**CELE_Y52B11A.10, MI domain-containing protein in Caenorhabditis elegans**

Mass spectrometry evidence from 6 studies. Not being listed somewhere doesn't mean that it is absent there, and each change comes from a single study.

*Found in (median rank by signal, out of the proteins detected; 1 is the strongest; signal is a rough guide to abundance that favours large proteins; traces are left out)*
  gonad | #1700 of 2500 (1 study)
  whole animal | #3300 of 6000 (1 study)
  young adult | #3700 of 5400 (1 study)

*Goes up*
  cisplatin (300 ug/ml, 6 h) vs untreated, in sek-1 mutants, in 1-day-old adult Caenorhabditis elegans sek-1 mutant worms: 1.4-fold (n=4)

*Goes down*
  UV-B (60 mJ/cm2, 6 h) vs mock treatment, in whole L1 larvae of Caenorhabditis elegans (wild type N2): 1.7-fold (n=5)
  UV-B (60 mJ/cm2, 6 h) vs mock treatment, in whole L1 larvae of Caenorhabditis elegans lin-52(n771) mutants: 1.8-fold (n=5)
  tif-1A RNAi vs control RNAi at adult day 12, in whole adult Caenorhabditis elegans worms fed E. coli HT115: 18-fold (n=5)
  ncl-1 RNAi vs control RNAi at adult day 12, in whole adult Caenorhabditis elegans worms fed E. coli HT115: 24-fold (n=5)

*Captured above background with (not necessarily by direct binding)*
  TurboID::PRG-1 pull-down vs TurboID::PIE-1 3'UTR control, in TurboID proximity-labelling pull-downs from adult Caenorhabditis elegans: 3.2-fold (n=3)